== Non-specific serine/threonine protein kinase (STK38L), Chlorocebus sabaeus ==

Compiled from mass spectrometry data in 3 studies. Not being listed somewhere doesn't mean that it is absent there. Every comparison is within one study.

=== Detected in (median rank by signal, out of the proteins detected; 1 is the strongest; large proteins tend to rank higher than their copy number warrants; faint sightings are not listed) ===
  COS-7 cells | no. 3500 of 7900 (1 study)
  Vero E6 cells | no. 2800 of 4000 (1 study)
  Vero E6 cells (Chlorocebus sabaeus with Severe acute respiratory syndrome coronavirus 2) | no. 4200 of 6100 (1 study)